## 5568211 Tubulin alpha chain in Aedes aegypti

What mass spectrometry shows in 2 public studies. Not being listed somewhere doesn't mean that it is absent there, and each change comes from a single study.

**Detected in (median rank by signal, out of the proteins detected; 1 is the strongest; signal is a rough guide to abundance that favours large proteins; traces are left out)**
testis (Aedes aegypti with Wolbachia pipientis) [rank 34 of 2400 (1 study)]
Aag-2 cells (Aedes aegypti with Chikungunya virus) [rank 55 of 1300 (1 study)]
embryo (Aedes aegypti with Wolbachia pipientis) [rank 58 of 1000 (1 study)]
Aag-2 cells [rank 110 of 1400 (1 study)]